== RER6 (Protein RETICULATA-RELATED 6, chloroplastic), Arabidopsis thaliana ==

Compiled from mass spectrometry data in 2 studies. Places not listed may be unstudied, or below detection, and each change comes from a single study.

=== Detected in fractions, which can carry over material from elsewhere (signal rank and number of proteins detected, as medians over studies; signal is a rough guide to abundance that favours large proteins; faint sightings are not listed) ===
* leaf, thylakoid BN-PAGE band 1; #70 of 460 (1 study)
* leaf, thylakoid BN-PAGE band 2; #130 of 440 (1 study)
* shoot, thylakoids; #500 of 2600 (1 study)